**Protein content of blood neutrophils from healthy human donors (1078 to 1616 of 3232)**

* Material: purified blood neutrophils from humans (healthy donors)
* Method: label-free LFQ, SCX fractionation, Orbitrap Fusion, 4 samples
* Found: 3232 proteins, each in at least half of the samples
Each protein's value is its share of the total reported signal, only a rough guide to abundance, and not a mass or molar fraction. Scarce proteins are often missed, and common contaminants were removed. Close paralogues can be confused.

1078. MOSPD2 [Q8NHP6] | 37 ppm
1079. SRGN [P10124] | 36 ppm
1080. CD101 [Q93033] | 36 ppm
1081. SH3GLB1 [Q9Y371] | 36 ppm
1082. PRPS1 [P60891] | 36 ppm
1083. KCNAB2 [Q13303] | 36 ppm
1084. TMEM43 [Q9BTV4] | 36 ppm
1085. COMT [P21964] | 36 ppm
1086. RPL7A [P62424] | 36 ppm
1087. TBXAS1 [P24557] | 36 ppm
1088. PTGES3 [Q15185] | 36 ppm
1089. DDB1 [Q16531] | 36 ppm
1090. TPM4 [P67936] | 36 ppm
1091. SPCS3 [P61009] | 36 ppm
1092. VARS1 [P26640] | 36 ppm
1093. ESYT2 [A0FGR8] | 36 ppm
1094. CUL3 [Q13618] | 36 ppm
1095. PTPN1 [P18031] | 36 ppm
1096. GARS1 [P41250] | 36 ppm
1097. RPIA [P49247] | 36 ppm
1098. EDF1 [O60869] | 36 ppm
1099. PRPF19 [Q9UMS4] | 36 ppm
1100. LST1 [O00453] | 36 ppm
1101. LCP2 [Q13094] | 36 ppm
1102. RANBP2 [P49792] | 36 ppm
1103. RPS11 [P62280] | 36 ppm
1104. TRA2B [P62995] | 36 ppm
1105. BLVRB [P30043] | 36 ppm
1106. CPNE2 [Q96FN4] | 35 ppm
1107. VAPB [O95292] | 35 ppm
1108. PRKACA [P17612] | 35 ppm
1109. GSDMD [P57764] | 35 ppm
1110. RPS16 [P62249] | 35 ppm
1111. CRISPLD2 [Q9H0B8] | 35 ppm
1112. BCL2L15 [Q5TBC7] | 35 ppm
1113. STRN [O43815] | 35 ppm
1114. RPL12 [P30050] | 35 ppm
1115. NUCB2 [P80303] | 35 ppm
1116. UBR4 [Q5T4S7] | 35 ppm
1117. EIF3C/EIF3CL [Q99613] | 35 ppm
1118. GSS [P48637] | 35 ppm
1119. PLXNC1 [O60486] | 35 ppm
1120. RASGRP2 [Q7LDG7] | 35 ppm
1121. RPS17 [P08708] | 35 ppm
1122. STAG2 [Q8N3U4] | 35 ppm
1123. CHP1 [Q99653] | 35 ppm
1124. PPP2R2A [P63151] | 35 ppm
1125. SAFB [Q15424] | 35 ppm
1126. MAP4 [P27816] | 35 ppm
1127. PYGB [P11216] | 34 ppm
1128. GFUS [Q13630] | 34 ppm
1129. LARS1 [Q9P2J5] | 34 ppm
1130. COPS4 [Q9BT78] | 34 ppm
1131. NANS [Q9NR45] | 34 ppm
1132. EIF2AK2 [P19525] | 34 ppm
1133. SNX5 [Q9Y5X3] | 34 ppm
1134. TLR2 [O60603] | 34 ppm
1135. SELL [P14151] | 34 ppm
1136. GCLM [P48507] | 34 ppm
1137. PLPBP [O94903] | 34 ppm
1138. TRIM21 [P19474] | 34 ppm
1139. CNDP2 [Q96KP4] | 34 ppm
1140. HNRNPH2 [P55795] | 34 ppm
1141. HM13 [Q8TCT9] | 34 ppm
1142. SMAP2 [Q8WU79] | 34 ppm
1143. LGALS1 [P09382] | 33 ppm
1144. ARF6 [P62330] | 33 ppm
1145. SRSF7 [Q16629] | 33 ppm
1146. CD177 [Q8N6Q3] | 33 ppm
1147. CFP [P27918] | 33 ppm, found in 3 of 4
1148. ITGAL [P20701] | 33 ppm
1149. BRI3BP [Q8WY22] | 33 ppm
1150. TIMP2 [P16035] | 33 ppm
1151. LSM5 [Q9Y4Y9] | 33 ppm
1152. SH3GLB2 [Q9NR46] | 33 ppm
1153. TAOK3 [Q9H2K8] | 33 ppm
1154. ALDH16A1 [Q8IZ83] | 33 ppm
1155. BUB3 [O43684] | 33 ppm
1156. FPR1 [P21462] | 32 ppm
1157. VRK1 [Q99986] | 32 ppm
1158. EPHX1 [P07099] | 32 ppm
1159. FTL [P02792] | 32 ppm
1160. NACA [Q13765] | 32 ppm
1161. PSMB9 [P28065] | 32 ppm
1162. SARS1 [P49591] | 32 ppm
1163. RPL5 [P46777] | 32 ppm
1164. PACS1 [Q6VY07] | 32 ppm
1165. GOT2 [P00505] | 32 ppm
1166. NUCKS1 [Q9H1E3] | 32 ppm, found in 2 of 4
1167. SRSF4 [Q08170] | 32 ppm
1168. IGHA1 [P01876] | 32 ppm
1169. GLYR1 [Q49A26] | 32 ppm
1170. WBP2 [Q969T9] | 32 ppm
1171. DOP1B [Q9Y3R5] | 32 ppm
1172. NRAS [P01111] | 32 ppm
1173. DNAJA2 [O60884] | 32 ppm
1174. PTPRE [P23469] | 32 ppm
1175. RABL6 [Q3YEC7] | 32 ppm
1176. MAPKAPK2 [P49137] | 32 ppm
1177. ARHGAP15 [Q53QZ3] | 32 ppm
1178. CD82 [P27701] | 31 ppm
1179. GRHPR [Q9UBQ7] | 31 ppm
1180. PSMD7 [P51665] | 31 ppm
1181. EIF4G2 [P78344] | 31 ppm
1182. QDPR [P09417] | 31 ppm
1183. HADH [Q16836] | 31 ppm
1184. WDFY1 [Q8IWB7] | 31 ppm
1185. PITPNB [P48739] | 31 ppm
1186. SEC61A1/SEC61A2 [P61619] | 31 ppm
1187. PDLIM7 [Q9NR12] | 31 ppm
1188. RPS25 [P62851] | 31 ppm
1189. SMARCC2 [Q8TAQ2] | 31 ppm
1190. ETHE1 [O95571] | 31 ppm
1191. MGST1 [P10620] | 31 ppm
1192. XPO7 [Q9UIA9] | 31 ppm
1193. RPS21 [P63220] | 31 ppm
1194. CMPK1 [P30085] | 31 ppm
1195. SUGT1 [Q9Y2Z0] | 31 ppm
1196. UCHL3 [P15374] | 31 ppm
1197. BROX [Q5VW32] | 31 ppm
1198. WASHC2A [Q641Q2] | 31 ppm
1199. PLD1 [Q13393] | 31 ppm
1200. ALDH4A1 [P30038] | 30 ppm
1201. CSRP1 [P21291] | 30 ppm
1202. SNRNP70 [P08621] | 30 ppm
1203. FCGR2A/FCGR2C [P12318] | 30 ppm
1204. HARS1 [P12081] | 30 ppm
1205. EIF2S3/EIF2S3B [P41091] | 30 ppm
1206. XPNPEP1 [Q9NQW7] | 30 ppm
1207. CELF2 [O95319] | 30 ppm
1208. EPS15L1 [Q9UBC2] | 30 ppm
1209. NADSYN1 [Q6IA69] | 30 ppm
1210. NRBP1 [Q9UHY1] | 30 ppm
1211. DNM1L [O00429] | 30 ppm
1212. ACIN1 [Q9UKV3] | 30 ppm
1213. DCTN3 [O75935] | 30 ppm
1214. SFXN1 [Q9H9B4] | 30 ppm
1215. GART [P22102] | 30 ppm
1216. XIRP1 [Q702N8] | 30 ppm, found in 2 of 4
1217. MTDH [Q86UE4] | 29 ppm
1218. MEFV [O15553] | 29 ppm
1219. CLTB [P09497] | 29 ppm
1220. PEF1 [Q9UBV8] | 29 ppm
1221. PPM1F [P49593] | 29 ppm
1222. EEA1 [Q15075] | 29 ppm
1223. RPL14 [P50914] | 29 ppm
1224. RNASET2 [O00584] | 29 ppm
1225. RPL17 [P18621] | 29 ppm
1226. RPS15A [P62244] | 29 ppm
1227. UBE2K [P61086] | 29 ppm
1228. CXCR1 [P25024] | 29 ppm
1229. FARSB [Q9NSD9] | 29 ppm
1230. TXNDC17 [Q9BRA2] | 29 ppm
1231. CROCC [Q5TZA2] | 29 ppm, found in 3 of 4
1232. ATP6AP1 [Q15904] | 29 ppm
1233. RPL35A [P18077] | 29 ppm
1234. ACAA2 [P42765] | 29 ppm
1235. KHDRBS1 [Q07666] | 29 ppm
1236. TARDBP [Q13148] | 29 ppm
1237. UBA7 [P41226] | 29 ppm
1238. PSMD5 [Q16401] | 29 ppm
1239. RAB33B [Q9H082] | 29 ppm
1240. NEK9 [Q8TD19] | 29 ppm
1241. RPS7 [P62081] | 29 ppm
1242. GNPDA1 [P46926] | 28 ppm
1243. SOD1 [P00441] | 28 ppm
1244. ESD [P10768] | 28 ppm
1245. CNPY3 [Q9BT09] | 28 ppm
1246. PARP4 [Q9UKK3] | 28 ppm
1247. MARS1 [P56192] | 28 ppm
1248. ITPRIP [Q8IWB1] | 28 ppm
1249. SEC24C [P53992] | 28 ppm
1250. STK38 [Q15208] | 28 ppm
1251. PSPC1 [Q8WXF1] | 28 ppm
1252. ARFGEF1 [Q9Y6D6] | 28 ppm
1253. SKP1 [P63208] | 28 ppm
1254. XPOT [O43592] | 28 ppm
1255. SEPTIN2 [Q15019] | 28 ppm
1256. RAB3GAP1 [Q15042] | 28 ppm
1257. UFL1 [O94874] | 28 ppm
1258. MAGT1 [Q9H0U3] | 28 ppm
1259. SRPRA [P08240] | 28 ppm
1260. GET3 [O43681] | 28 ppm
1261. WDR44 [Q5JSH3] | 28 ppm
1262. SUPT16H [Q9Y5B9] | 28 ppm
1263. COPZ1 [P61923] | 28 ppm
1264. FTH1 [P02794] | 27 ppm
1265. DNAJB11 [Q9UBS4] | 27 ppm
1266. MYO5A [Q9Y4I1] | 27 ppm
1267. EEF1E1 [O43324] | 27 ppm
1268. RPS5 [P46782] | 27 ppm
1269. RPL18A [Q02543] | 27 ppm
1270. HUWE1 [Q7Z6Z7] | 27 ppm
1271. ADK [P55263] | 27 ppm
1272. STING1 [Q86WV6] | 27 ppm
1273. TNFRSF10C [O14798] | 27 ppm
1274. PRKAA1 [Q13131] | 27 ppm
1275. MAP1S [Q66K74] | 27 ppm
1276. MFSD10 [Q14728] | 27 ppm
1277. DDX6 [P26196] | 27 ppm
1278. ATP6AP2 [O75787] | 27 ppm
1279. HGS [O14964] | 27 ppm
1280. TECR [Q9NZ01] | 27 ppm
1281. TMX4 [Q9H1E5] | 27 ppm
1282. SCFD1 [Q8WVM8] | 27 ppm
1283. ACADM [P11310] | 27 ppm
1284. NCSTN [Q92542] | 26 ppm
1285. PPA2 [Q9H2U2] | 26 ppm
1286. CARS1 [P49589] | 26 ppm
1287. MECP2 [P51608] | 26 ppm
1288. SERPINB8 [P50452] | 26 ppm
1289. MCTS1 [Q9ULC4] | 26 ppm
1290. DIAPH2 [O60879] | 26 ppm
1291. SSBP1 [Q04837] | 26 ppm
1292. POR [P16435] | 26 ppm
1293. AP3D1 [O14617] | 26 ppm
1294. CPT1A [P50416] | 26 ppm
1295. SRPRB [Q9Y5M8] | 26 ppm
1296. NDUFA4 [O00483] | 26 ppm
1297. OTULINL [Q9NUU6] | 26 ppm
1298. PAG1 [Q9NWQ8] | 26 ppm
1299. CCDC22 [O60826] | 26 ppm
1300. UBQLN1 [Q9UMX0] | 26 ppm
1301. FAM114A2 [Q9NRY5] | 26 ppm
1302. RAD21 [O60216] | 26 ppm
1303. HOOK3 [Q86VS8] | 26 ppm
1304. DCXR [Q7Z4W1] | 26 ppm
1305. HK2 [P52789] | 26 ppm
1306. API5 [Q9BZZ5] | 26 ppm
1307. SEC63 [Q9UGP8] | 26 ppm
1308. LRRC59 [Q96AG4] | 26 ppm
1309. PSMD4 [P55036] | 26 ppm
1310. USP7 [Q93009] | 26 ppm
1311. DOCK5 [Q9H7D0] | 25 ppm
1312. RBP7 [Q96R05] | 25 ppm
1313. SUCLG2 [Q96I99] | 25 ppm
1314. SEC11A [P67812] | 25 ppm
1315. ELAVL1 [Q15717] | 25 ppm
1316. AP1S2 [P56377] | 25 ppm
1317. GOT1 [P17174] | 25 ppm
1318. UFD1 [Q92890] | 25 ppm
1319. STEAP4 [Q687X5] | 25 ppm
1320. PABPN1 [Q86U42] | 25 ppm
1321. CORO1B [Q9BR76] | 25 ppm
1322. AIFM1 [O95831] | 25 ppm
1323. BANF1 [O75531] | 25 ppm, found in 3 of 4
1324. MTA2 [O94776] | 25 ppm
1325. HIDE1 [A8MVS5] | 25 ppm
1326. NOP58 [Q9Y2X3] | 25 ppm
1327. CCAR2 [Q8N163] | 25 ppm
1328. MARK2 [Q7KZI7] | 25 ppm
1329. PPP6C [O00743] | 25 ppm
1330. RNF213 [Q63HN8] | 25 ppm
1331. SNRPA1 [P09661] | 25 ppm
1332. RAC1/RAC3 [P63000] | 25 ppm
1333. SNX18 [Q96RF0] | 25 ppm
1334. NARS1 [O43776] | 25 ppm
1335. SERBP1 [Q8NC51] | 25 ppm
1336. CASP8 [Q14790] | 24 ppm
1337. RRAGA/RRAGB [Q7L523] | 24 ppm
1338. PPP3R1 [P63098] | 24 ppm
1339. RPL7 [P18124] | 24 ppm
1340. COX6B1 [P14854] | 24 ppm
1341. SWAP70 [Q9UH65] | 24 ppm
1342. LYPLA2 [O95372] | 24 ppm
1343. CBX1 [P83916] | 24 ppm
1344. CD14 [P08571] | 24 ppm
1345. RPL4 [P36578] | 24 ppm
1346. RPL31 [P62899] | 24 ppm
1347. PTBP3 [O95758] | 24 ppm
1348. DDX23 [Q9BUQ8] | 24 ppm
1349. ABR [Q12979] | 24 ppm
1350. SRP9 [P49458] | 24 ppm
1351. RPS9 [P46781] | 24 ppm
1352. HMGB3 [O15347] | 24 ppm
1353. UQCRFS1/UQCRFS1P1 [P47985] | 24 ppm
1354. SF1 [Q15637] | 24 ppm
1355. MLKL [Q8NB16] | 24 ppm
1356. ZC3HAV1 [Q7Z2W4] | 24 ppm
1357. PIK3AP1 [Q6ZUJ8] | 24 ppm
1358. FAM120A [Q9NZB2] | 24 ppm
1359. TAP1 [Q03518] | 24 ppm
1360. GBA1 [P04062] | 24 ppm
1361. HEBP1 [Q9NRV9] | 24 ppm
1362. NUP210 [Q8TEM1] | 23 ppm
1363. HNRNPAB [Q99729] | 23 ppm
1364. COPS2 [P61201] | 23 ppm
1365. AHCTF1 [Q8WYP5] | 23 ppm
1366. CNPY2 [Q9Y2B0] | 23 ppm
1367. TBCB [Q99426] | 23 ppm
1368. CASP4 [P49662] | 23 ppm
1369. MPST [P25325] | 23 ppm
1370. SEC13 [P55735] | 23 ppm
1371. ACSL4 [O60488] | 23 ppm
1372. UPF1 [Q92900] | 23 ppm
1373. FKBP5 [Q13451] | 23 ppm
1374. EIF3H [O15372] | 23 ppm
1375. TBC1D5 [Q92609] | 23 ppm
1376. PLAUR [Q03405] | 23 ppm
1377. LSM8 [O95777] | 23 ppm
1378. SSR4 [P51571] | 23 ppm
1379. LPGAT1 [Q92604] | 23 ppm
1380. SUMO1 [P63165] | 23 ppm
1381. RAB5A [P20339] | 23 ppm
1382. SDHA [P31040] | 23 ppm
1383. GALNS [P34059] | 23 ppm
1384. RBM8A [Q9Y5S9] | 23 ppm
1385. ATP2B4 [P23634] | 23 ppm
1386. COX7A2 [P14406] | 23 ppm
1387. DDX19B [Q9UMR2] | 22 ppm
1388. BTK [Q06187] | 22 ppm
1389. TMEM205 [Q6UW68] | 22 ppm
1390. MANBA [O00462] | 22 ppm
1391. SYPL1 [Q16563] | 22 ppm
1392. GMPPA [Q96IJ6] | 22 ppm
1393. PSMB6 [P28072] | 22 ppm
1394. PIK3CD [O00329] | 22 ppm
1395. CPT2 [P23786] | 22 ppm
1396. SRSF9 [Q13242] | 22 ppm
1397. MOB1A/MOB1B [Q9H8S9] | 22 ppm
1398. AGA [P20933] | 22 ppm
1399. EML2 [O95834] | 22 ppm
1400. GALK1 [P51570] | 22 ppm
1401. HS1BP3 [Q53T59] | 22 ppm
1402. TNFAIP8L2 [Q6P589] | 22 ppm
1403. RO60 [P10155] | 22 ppm
1404. PNN [Q9H307] | 22 ppm
1405. PPCS [Q9HAB8] | 22 ppm
1406. LAP3 [P28838] | 22 ppm
1407. EIF3J [O75822] | 22 ppm
1408. AHCYL1 [O43865] | 22 ppm
1409. PRKAG1 [P54619] | 22 ppm
1410. ELMO2 [Q96JJ3] | 22 ppm
1411. EXOC4 [Q96A65] | 22 ppm
1412. TNPO3 [Q9Y5L0] | 22 ppm
1413. FARSA [Q9Y285] | 22 ppm
1414. ETF1 [P62495] | 22 ppm
1415. STXBP5 [Q5T5C0] | 22 ppm
1416. STT3A [P46977] | 22 ppm
1417. RBM39 [Q14498] | 22 ppm
1418. CDS2 [O95674] | 22 ppm
1419. DENR [O43583] | 22 ppm
1420. PRDX2 [P32119] | 22 ppm
1421. DKC1 [O60832] | 22 ppm
1422. EHD4 [Q9H223] | 22 ppm
1423. RRBP1 [Q9P2E9] | 21 ppm
1424. RPL22 [P35268] | 21 ppm
1425. CCDC93 [Q567U6] | 21 ppm
1426. NMT1 [P30419] | 21 ppm
1427. EIF6 [P56537] | 21 ppm
1428. BSG [P35613] | 21 ppm
1429. ENSA [O43768] | 21 ppm
1430. TMCO1 [Q9UM00] | 21 ppm
1431. KPNA4 [O00629] | 21 ppm
1432. RFLNB [Q8N5W9] | 21 ppm
1433. SSR1 [P43307] | 21 ppm
1434. EIF5 [P55010] | 21 ppm
1435. QPCT [Q16769] | 21 ppm
1436. NUP93 [Q8N1F7] | 21 ppm
1437. GPAT3 [Q53EU6] | 21 ppm
1438. OGA [O60502] | 21 ppm
1439. DNAJC3 [Q13217] | 21 ppm
1440. VPS26B [Q4G0F5] | 21 ppm
1441. ARPC1A [Q92747] | 21 ppm
1442. RANGAP1 [P46060] | 21 ppm
1443. GPX1 [P07203] | 21 ppm
1444. EIF4B [P23588] | 21 ppm
1445. PAXX [Q9BUH6] | 21 ppm
1446. EIF3I [Q13347] | 21 ppm
1447. RAB4B [P61018] | 21 ppm
1448. MINDY1 [Q8N5J2] | 21 ppm
1449. GIMAP4 [Q9NUV9] | 21 ppm
1450. NUP50 [Q9UKX7] | 21 ppm
1451. SLCO4C1 [Q6ZQN7] | 21 ppm
1452. JPT1 [Q9UK76] | 21 ppm
1453. CRKL [P46109] | 21 ppm
1454. HMOX2 [P30519] | 21 ppm
1455. PUF60 [Q9UHX1] | 21 ppm
1456. CYB5B [O43169] | 21 ppm
1457. PDHB [P11177] | 21 ppm
1458. SNRPB2 [P08579] | 20 ppm
1459. OGDH [Q02218] | 20 ppm
1460. SLC25A20 [O43772] | 20 ppm
1461. RPS10/RPS10P5 [P46783] | 20 ppm
1462. THYN1 [Q9P016] | 20 ppm
1463. RAB3GAP2 [Q9H2M9] | 20 ppm
1464. SURF4 [O15260] | 20 ppm
1465. BRD4 [O60885] | 20 ppm
1466. RASSF5 [Q8WWW0] | 20 ppm
1467. PLAA [Q9Y263] | 20 ppm
1468. PSIP1 [O75475] | 20 ppm
1469. ADA [P00813] | 20 ppm
1470. UBE2M [P61081] | 20 ppm
1471. GNB4 [Q9HAV0] | 20 ppm
1472. EIF1AX [P47813] | 20 ppm
1473. U2AF1/U2AF1L4 [Q01081] | 20 ppm
1474. PAFAH1B2 [P68402] | 20 ppm
1475. MOB3A [Q96BX8] | 20 ppm
1476. PHKA2 [P46019] | 20 ppm
1477. EIF3D [O15371] | 20 ppm
1478. RPS12 [P25398] | 20 ppm
1479. SART3 [Q15020] | 20 ppm
1480. BPNT1 [O95861] | 20 ppm
1481. ANKFY1 [Q9P2R3] | 20 ppm
1482. ALAD [P13716] | 20 ppm
1483. UBE2V1 [Q13404] | 20 ppm
1484. ACTL6A [O96019] | 20 ppm
1485. DHCR7 [Q9UBM7] | 20 ppm
1486. NUDT5 [Q9UKK9] | 20 ppm
1487. TGFB1 [P01137] | 20 ppm
1488. PITPNA [Q00169] | 20 ppm
1489. PPP4R1 [Q8TF05] | 20 ppm
1490. NIPSNAP3A [Q9UFN0] | 20 ppm
1491. CERT1 [Q9Y5P4] | 20 ppm
1492. ARMT1 [Q9H993] | 20 ppm
1493. SLC27A2 [O14975] | 20 ppm
1494. PCYOX1 [Q9UHG3] | 20 ppm
1495. NUP205 [Q92621] | 20 ppm
1496. NUP155 [O75694] | 20 ppm
1497. MLEC [Q14165] | 19 ppm
1498. PCNA [P12004] | 19 ppm
1499. SIGLEC9 [Q9Y336] | 19 ppm
1500. CNP [P09543] | 19 ppm
1501. UQCRB [P14927] | 19 ppm
1502. LSM6 [P62312] | 19 ppm
1503. RPL10A [P62906] | 19 ppm
1504. ATP5MG [O75964] | 19 ppm
1505. TSC22D4 [Q9Y3Q8] | 19 ppm
1506. PAPSS1 [O43252] | 19 ppm
1507. SH3GL1 [Q99961] | 19 ppm
1508. IGHG2 [P01859] | 19 ppm
1509. PPIP5K2 [O43314] | 19 ppm
1510. RTRAF [Q9Y224] | 19 ppm
1511. ZMPSTE24 [O75844] | 19 ppm
1512. VPS18 [Q9P253] | 19 ppm
1513. PRPF40A [O75400] | 19 ppm
1514. RPL27 [P61353] | 19 ppm
1515. CD58 [P19256] | 19 ppm, found in 3 of 4
1516. TRAPPC3 [O43617] | 19 ppm
1517. RAP1GAP2 [Q684P5] | 19 ppm
1518. HDAC1 [Q13547] | 19 ppm
1519. SNX12 [Q9UMY4] | 19 ppm
1520. HINT1 [P49773] | 19 ppm, found in 3 of 4
1521. PGRMC2 [O15173] | 19 ppm
1522. LZIC [Q8WZA0] | 19 ppm
1523. RHEB [Q15382] | 19 ppm
1524. SPG21 [Q9NZD8] | 19 ppm
1525. NUDT21 [O43809] | 18 ppm
1526. PDS5A [Q29RF7] | 18 ppm
1527. APOA2 [P02652] | 18 ppm
1528. PTPN23 [Q9H3S7] | 18 ppm
1529. BMX [P51813] | 18 ppm
1530. CREG1 [O75629] | 18 ppm
1531. TMEM63A [O94886] | 18 ppm
1532. DR1 [Q01658] | 18 ppm
1533. EIF3F [O00303] | 18 ppm
1534. WASHC4 [Q2M389] | 18 ppm
1535. ECHS1 [P30084] | 18 ppm
1536. PGP [A6NDG6] | 18 ppm
1537. SF3A3 [Q12874] | 18 ppm
1538. FBP1 [P09467] | 18 ppm
1539. FPR2 [P25090] | 18 ppm
1540. IARS2 [Q9NSE4] | 18 ppm
1541. SDHB [P21912] | 18 ppm
1542. MAFG [O15525] | 18 ppm
1543. SRP54 [P61011] | 18 ppm
1544. STXBP3 [O00186] | 18 ppm
1545. VPS16 [Q9H269] | 18 ppm
1546. KPNA1 [P52294] | 18 ppm
1547. UBA2 [Q9UBT2] | 18 ppm
1548. DLST [P36957] | 18 ppm
1549. COPS3 [Q9UNS2] | 18 ppm
1550. NAP1L1 [P55209] | 18 ppm
1551. RAD23A [P54725] | 18 ppm
1552. RPL27A [P46776] | 18 ppm
1553. RPLP1 [P05386] | 18 ppm, found in 3 of 4
1554. RASA2 [Q15283] | 18 ppm
1555. ECI1 [P42126] | 18 ppm
1556. RPA3 [P35244] | 18 ppm
1557. RAB37 [Q96AX2] | 17 ppm
1558. PSMD9 [O00233] | 17 ppm
1559. PPM1A [P35813] | 17 ppm
1560. CDKN2AIP [Q9NXV6] | 17 ppm
1561. TBK1 [Q9UHD2] | 17 ppm
1562. NUDC [Q9Y266] | 17 ppm
1563. GPS1 [Q13098] | 17 ppm
1564. ACAT2 [Q9BWD1] | 17 ppm
1565. NUP98 [P52948] | 17 ppm
1566. PHKB [Q93100] | 17 ppm
1567. RPL6 [Q02878] | 17 ppm
1568. NUTF2 [P61970] | 17 ppm
1569. VPS11 [Q9H270] | 17 ppm
1570. SLC15A4 [Q8N697] | 17 ppm
1571. RPL28 [P46779] | 17 ppm
1572. VPS35L [Q7Z3J2] | 17 ppm
1573. IPO9 [Q96P70] | 17 ppm
1574. GMPPB [Q9Y5P6] | 17 ppm
1575. COPS5 [Q92905] | 17 ppm
1576. NUMB [P49757] | 17 ppm
1577. AK3 [Q9UIJ7] | 17 ppm
1578. PSMD14 [O00487] | 17 ppm
1579. RPS2 [P15880] | 17 ppm
1580. COASY [Q13057] | 17 ppm
1581. RPA2 [P15927] | 17 ppm
1582. DERA [Q9Y315] | 17 ppm
1583. SMARCA2 [P51531] | 17 ppm
1584. MX2 [P20592] | 17 ppm
1585. GPX4 [P36969] | 17 ppm
1586. RMDN1 [Q96DB5] | 17 ppm
1587. WNK1 [Q9H4A3] | 17 ppm
1588. ADPGK [Q9BRR6] | 17 ppm
1589. HTATIP2 [Q9BUP3] | 17 ppm
1590. IFIT3 [O14879] | 17 ppm
1591. CREB1 [P16220] | 17 ppm
1592. PI4KA [P42356] | 16 ppm
1593. BZW2 [Q9Y6E2] | 16 ppm
1594. EXOC5 [O00471] | 16 ppm
1595. EMD [P50402] | 16 ppm
1596. PBRM1 [Q86U86] | 16 ppm, found in 2 of 4
1597. TOR1A [O14656] | 16 ppm
1598. ITPR2 [Q14571] | 16 ppm
1599. SRP68 [Q9UHB9] | 16 ppm
1600. ALPL [P05186] | 16 ppm
1601. ACP1 [P24666] | 16 ppm
1602. LRRFIP2 [Q9Y608] | 16 ppm
1603. SNU13 [P55769] | 16 ppm, found in 3 of 4
1604. MTMR3 [Q13615] | 16 ppm
1605. IGHM [P01871] | 16 ppm
1606. SEC16A [O15027] | 16 ppm
1607. PCNP [Q8WW12] | 16 ppm
1608. SIRPB1 [O00241] | 16 ppm
1609. ANKRD22 [Q5VYY1] | 16 ppm
1610. RCC1 [P18754] | 16 ppm
1611. KBTBD11 [O94819] | 16 ppm
1612. TAP2 [Q03519] | 16 ppm
1613. CDK5RAP3 [Q96JB5] | 16 ppm
1614. CUL4B [Q13620] | 16 ppm
1615. SAP18 [O00422] | 16 ppm
1616. GAK [O14976] | 16 ppm